# CCDC110 (Coiled-coil domain-containing protein 110) in Homo sapiens

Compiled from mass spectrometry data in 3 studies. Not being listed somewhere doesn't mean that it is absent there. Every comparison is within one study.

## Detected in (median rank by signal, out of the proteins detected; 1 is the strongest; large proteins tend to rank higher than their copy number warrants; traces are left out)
  testis [rank 3600 of 5700 (1 study)]

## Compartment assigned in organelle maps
  nucleus [NCI-H1975 cells]

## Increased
  day 7 of differentiation vs day 0 iPSCs — human Ff-I01 iPSCs differentiated into hepatocyte-like cells in 2D culture — 39x (n=3)
  day 9 of differentiation vs day 0 iPSCs — human Ff-I01 iPSCs differentiated into hepatocyte-like cells in 2D culture — 62x (n=3)
  day 11 of differentiation vs day 0 iPSCs — human Ff-I01 iPSCs differentiated into hepatocyte-like cells in 2D culture — 35x (n=3)
  day 13 of differentiation vs day 0 iPSCs — human Ff-I01 iPSCs differentiated into hepatocyte-like cells in 2D culture — 24x (n=3)
  day 21 of differentiation vs day 0 iPSCs — human Ff-I01 iPSCs differentiated into hepatocyte-like cells in 2D culture — 9x (n=3)
  IFN-γ (24 h) vs no IFN-γ, both with PTP4A1 siRNA — human NCI-H1944 lung adenocarcinoma cells — 1.4x (n=3)
  IFN-γ (48 h) vs no IFN-γ, both with PTP4A1 siRNA — human NCI-H1944 lung adenocarcinoma cells — 1.9x (n=3)